## Mus musculus Egflam – Pikachurin

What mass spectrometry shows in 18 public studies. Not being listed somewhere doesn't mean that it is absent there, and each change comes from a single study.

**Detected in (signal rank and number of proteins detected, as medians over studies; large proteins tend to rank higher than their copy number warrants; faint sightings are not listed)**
* retina | no. 2600 of 6700 (4 studies, 2100 to 3100)
* anterior presomitic mesoderm | no. 3500 of 7800 (1 study)
* posterior presomitic mesoderm | no. 3500 of 7800 (1 study)
* somites | no. 3600 of 7800 (1 study)
* neural retina | no. 3200 of 6200 (2 studies, 2800 to 3600)
* lung | no. 3600 of 7400 (8 studies, middle half 3300 to 4000)
* subcutaneous adipose tissue | no. 4400 of 8700 (1 study)
* thoracic aorta | no. 4400 of 7900 (1 study)
* brown adipose tissue | no. 4700 of 7900 (1 study)
* visceral adipose tissue | no. 5200 of 8700 (1 study)

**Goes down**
* kidney of C57BL/6J mice; 4 weeks vs 1 week of age: 1.9× (n=10)
* primary hepatocytes isolated from liver of adult male C57BL/6NTac mice and 2D-cultured vs liver of adult male C57BL/6NTac mice; 24 h 2D culture of primary hepatocytes vs whole liver: quantified only in Liver (n=8)